**Prr12, Proline-rich protein 12, Mus musculus**

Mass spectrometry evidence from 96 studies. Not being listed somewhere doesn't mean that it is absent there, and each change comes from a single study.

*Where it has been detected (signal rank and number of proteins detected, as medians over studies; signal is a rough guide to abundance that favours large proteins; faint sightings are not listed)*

* cortical GFP-negative cells; rank 900 of 4700 (1 study)
* bone marrow inflammatory monocytes; rank 1200 of 6700 (1 study)
* embryo head; rank 1800 of 7400 (1 study)
* induced regulatory T cells; rank 1300 of 3800 (1 study)
* primary neurons; rank 2300 of 9200 (1 study)
* E0771 cells; rank 2200 of 6000 (1 study)
* Th17 cells; rank 2300 of 6000 (1 study)
* cortical neurons; rank 2600 of 7000 (2 studies, 1800 to 3500)
* naive CD4+ T cells; rank 2100 of 4500 (1 study)
* mast cells; rank 2800 of 6600 (1 study)
* NIH-3T3 cells; rank 2700 of 5700 (1 study)
* γδT17 cells; rank 2800 of 6100 (1 study)
* cortex; rank 3000 of 6700 (1 study)
* LM3 cells; rank 3100 of 5800 (1 study)
* T cells; rank 3300 of 6100 (1 study)
* B16-F10 cells; rank 3600 of 7400 (1 study)
* neural stem cells; rank 3300 of 6200 (2 studies, 1900 to 4700)
* lymph node T cells; rank 3700 of 7000 (1 study)
* spermatogonia; rank 3800 of 7300 (1 study)
* retina; rank 3600 of 6500 (4 studies, 3100 to 4300)
* ovary; rank 4000 of 7900 (1 study)
* blood progenitor cells; rank 4200 of 8300 (1 study)
* glomerulus; rank 4000 of 7200 (2 studies, 3700 to 4200)
* hepatoma cells; rank 4300 of 8600 (1 study)
* microglia; rank 3800 of 6500 (4 studies, 3200 to 5600)
* pluripotent stem cells; rank 4100 of 7000 (1 study)
* CGR8 cells; rank 3900 of 6000 (1 study)
* Hepa 1-6 cells; rank 4500 of 7800 (1 study)
* posterior presomitic mesoderm; rank 4400 of 7400 (1 study)
* embryonic stem cells; rank 4200 of 6800 (9 studies, middle half 3100 to 4400)
* cytotoxic T cells; rank 4200 of 6600 (1 study)
* somites; rank 4600 of 7500 (1 study)
* striatum; rank 4900 of 8800 (1 study)
* anterior presomitic mesoderm; rank 4600 of 7500 (1 study)
* neuroblastoma tumor; rank 4800 of 8200 (2 studies, 3800 to 5800)
* spleen; rank 4200 of 6100 (1 study)
* B cells; rank 4200 of 6000 (1 study)
* Th2 cells; rank 4600 of 7200 (2 studies, 4400 to 4700)
* bone marrow-derived macrophages; rank 4600 of 7100 (2 studies, 4000 to 5100)
* pancreatic islets; rank 4500 of 7000 (2 studies, 3200 to 5900)
* embryonic fibroblasts; rank 4700 of 7400 (4 studies, 3700 to 6100)
* MIN6 cells; rank 5000 of 8300 (1 study)
* CD4+ T cells; rank 4700 of 7200 (4 studies, 3700 to 5500)
* CD8+ T cells; rank 4700 of 7100 (3 studies, 2700 to 4800)
* muscle stem cells; rank 4700 of 6900 (1 study)
* pancreatic cancer cells; rank 4800 of 7100 (1 study)
* brain; rank 5600 of 9700 (2 studies, 5600 to 5700)
* fibroblasts; rank 5400 of 7900 (1 study)
* thymus; rank 5500 of 8000 (1 study)
* subcutaneous adipose tissue; rank 5700 of 8700 (1 study)
* visceral adipose tissue; rank 5900 of 8700 (1 study)
* glomeruli; rank 6700 of 9700 (1 study)

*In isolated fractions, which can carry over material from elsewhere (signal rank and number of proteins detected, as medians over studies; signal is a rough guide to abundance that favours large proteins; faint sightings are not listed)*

* forebrain excitatory neurons, nucleus; rank 560 of 2100 (1 study)
* embryonic stem cells, nuclear extract; rank 930 of 3800 (1 study)
* brain, pericentric heterochromatin; rank 810 of 2800 (1 study)
* embryonic stem cells, chromatin; rank 1400 of 5400 (2 studies, 810 to 2000)

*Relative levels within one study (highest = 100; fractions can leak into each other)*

* microglia 100, cultured microglia 7, BV-2 cells 3
* fractions of neural stem cells: nucleus 100, whole 31, cytosol 7

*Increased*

* intestinal epithelial cells isolated from the colon of mice; wild-type Citrobacter rodentium infection vs uninfected: 1.8× (n=2)
* sorted male germ cells from mouse testis; zygotene vs leptotene spermatocytes: 2× (n=3)

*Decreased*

* primary B cells from mouse lymph nodes; activated vs naive: 3.2× (n=3)
* CD19+ B cells sorted from lymph nodes of adult C57BL/6 mice; LPS and IL-4 (24 h) vs naive: 3.7× (n=3)
* splenic CD23+ B cells from mice, purified and stimulated in vitro; TLR9 ligand added vs none, in wild-type B cells stimulated with anti-IgM and anti-CD40: 1.6× (n=4)
* splenic CD23+ B cells from mice, purified and stimulated in vitro; TLR9 ligand added vs none, in Rock1 knockout B cells stimulated with anti-IgM and anti-CD40: 1.6× (n=4)
* B cells purified from lymph nodes of adult C57BL/6 mice; anti-CD40 (40 h) vs naive: 3.9× (n=3)
* B cells purified from lymph nodes of adult C57BL/6 mice; anti-CD40 + IL-4 (40 h) vs naive: 2.6× (n=3)
* B cells purified from lymph nodes of adult C57BL/6 mice; anti-IgM (40 h) vs naive: 7.3× (n=3)
* B cells purified from lymph nodes of adult C57BL/6 mice; anti-IgM + anti-CD40 (40 h) vs naive: 10× (n=3); this study has 2 more such comparisons
* primary CD4+ T cells from mice transduced with an empty vector; CD3/CD28 activation for 48 h vs non-stimulated, empty vector: 1.6× (n=4)
* CD8+ T cells from wild-type mice; CD3/CD28 stimulation for 48 h vs not stimulated, Foxk1 knockout: 2× (n=4)
* primary cortical neurons cultured from E16.5 C57BL/6 mouse embryos; NMDA-induced chemical LTD vs untreated: 1.4× (n=4)
* mouse embryonic fibroblasts and early iPSC colonies during reprogramming with Yamanaka factors; day 3 vs day 0 of reprogramming, CYLD-deficient: 2.7× (n=3)
* cultured primary mouse mast cells; IgE, IL-4 and IL-33 vs untreated: 1.6× (n=4)

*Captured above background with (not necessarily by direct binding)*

* streptavidin pull-downs from mouse embryonic stem cells stably expressing BirA* fusion proteins; BirA*-LSD1 pull-down vs BirA*-NLS, retinoic acid for 24 h: 2.5× (n=4)
* streptavidin pull-downs from mouse embryonic stem cells expressing a p300 proximity-labelling fusion; biotin-labelled p300 proximity pull-down vs no-biotin control: 140× (n=6)
* streptavidin pull-downs from nuclear extracts of mouse embryonic stem cells; biotin-MBD2a pull-down vs control pull-down: quantified only in MBD2a bait (n=3)
* streptavidin pull-downs from mouse gastruloids expressing a p300 proximity-labelling fusion; biotin-labelled p300 proximity pull-down vs no-biotin control: 6.1× (n=3)
* streptavidin pull-downs of biotinylated proteins from S-phase synchronized mouse NIH3T3 cells; POLE3-TurboID pull-down vs control: 11× (n=2)

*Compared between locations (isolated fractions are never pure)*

* Mus musculus; GFP-positive interneurons vs GFP-negative cells, both sham: quantified only in GFP- sham (n=6)
* mouse neural stem cells; nucleus vs whole cell input: 3× higher (n=4)
* mouse neural stem cells; nucleus vs cytosol: 14× higher (n=4)

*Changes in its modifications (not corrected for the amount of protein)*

* S1372 phosphorylation (E9PYL2): mouse Ba/F3 pro-B cells expressing JAK2; ruxolitinib and EPO vs EPO alone, wild-type JAK2: 1.8× higher (n=4)
* S1373 phosphorylation (E9PYL2): mouse Ba/F3 pro-B cells expressing JAK2; EPO vs untreated, wild-type JAK2: 1.7× lower (n=4)
* S1373 phosphorylation (E9PYL2): mouse Ba/F3 pro-B cells expressing JAK2; ruxolitinib and EPO vs EPO alone, wild-type JAK2: 1.7× higher (n=4)
* S1727 phosphorylation (E9PYL2): mouse Ba/F3 pro-B cells expressing JAK2; JAK2 V617F vs wild-type JAK2, both untreated: quantified only in V617F untreated (n=4)
* S1727 phosphorylation (E9PYL2): mouse Ba/F3 pro-B cells expressing JAK2; EPO vs untreated, wild-type JAK2: quantified only in WT EPO (n=4)
* S383 phosphorylation (E9PYL2): mouse Ba/F3 pro-B cells expressing JAK2; EPO vs untreated, wild-type JAK2: 2.4× higher (n=4)
* S383 phosphorylation (E9PYL2): mouse Ba/F3 pro-B cells expressing JAK2; ruxolitinib and EPO vs EPO alone, wild-type JAK2: 2.4× lower (n=4)
* S383 phosphorylation (E9PYL2): mouse embryonic stem cells grown in SILAC medium; etoposide (0.5 µM, 4 h) vs untreated: 1.6× lower (n=2)
* S579 phosphorylation (E9PYL2): mouse 3T3-L1 adipocytes differentiated in culture; TNF vs untreated, both unstimulated: 3.6× higher (n=4)
* S859 phosphorylation (E9PYL2): mouse Ba/F3 pro-B cells expressing JAK2 V617F; Ybx1 shRNA knockdown vs non-targeting shRNA: 6.1× lower (n=4)
* S859 phosphorylation (E9PYL2): quiescent primary lung fibroblasts from mice, grown to confluence in culture; 450 mOsm/l medium vs 350 mOsm/l control, both at 37 °C: 1.5× lower (n=2)
* S909 phosphorylation (E9PYL2): mouse Ba/F3 pro-B cells expressing JAK2 V617F; Ybx1 shRNA knockdown vs non-targeting shRNA: 1.6× higher (n=4)
* S911 phosphorylation (E9PYL2): mouse Ba/F3 pro-B cells expressing JAK2; JAK2 V617F vs wild-type JAK2, both untreated: 3.4× lower (n=4)
* S911 phosphorylation (E9PYL2): hippocampus of adult male C57BL/6N mice; pilocarpine-induced status epilepticus vs mock treatment, both 4 h after, diazepam given to both: 1.3× lower (n=4)
* T1295 phosphorylation (E9PYL2): ULK1/ULK2 double knockout mouse embryonic fibroblasts; HBSS starvation (1 h) vs fed DMEM, in ULK1-re-expressing cells: 2.1× higher (n=5)
* T1295 and/or S1299 phosphorylation (E9PYL2): mouse Ba/F3 pro-B cells expressing JAK2; JAK2 V617F vs wild-type JAK2, both untreated: quantified only in WT untreated (n=4)
* T1295 and/or S1299 phosphorylation (E9PYL2): mouse Ba/F3 pro-B cells expressing JAK2; EPO vs untreated, wild-type JAK2: quantified only in WT untreated (n=4)
* T1555 and/or S1562 phosphorylation (E9PYL2): mouse Ba/F3 pro-B cells expressing JAK2; ruxolitinib and EPO vs EPO alone, wild-type JAK2: 2.6× lower (n=4)
* T1555 and/or S1562 phosphorylation (E9PYL2): mouse Ba/F3 pro-B cells expressing JAK2 V617F; Ybx1 shRNA knockdown vs non-targeting shRNA: quantified only in Ybx1 knockdown (n=4)
* T571 phosphorylation (E9PYL2): mouse Ba/F3 pro-B cells expressing JAK2; JAK2 V617F vs wild-type JAK2, both untreated: quantified only in WT untreated (n=4)
* Y386 phosphorylation (E9PYL2): mouse 3T3-L1 adipocytes differentiated in culture; insulin (100 nM, 10 min) vs no insulin, in dexamethasone-treated cells: 2.2× higher (n=4)
* Y386 phosphorylation (E9PYL2): mouse 3T3-L1 adipocytes differentiated in culture; insulin (100 nM, 10 min) vs no insulin, in MPQ-treated cells: 3.1× higher (n=4)
* Y907 phosphorylation (E9PYL2): mouse Ba/F3 pro-B cells expressing JAK2; JAK2 V617F vs wild-type JAK2, both untreated: 2.8× lower (n=4)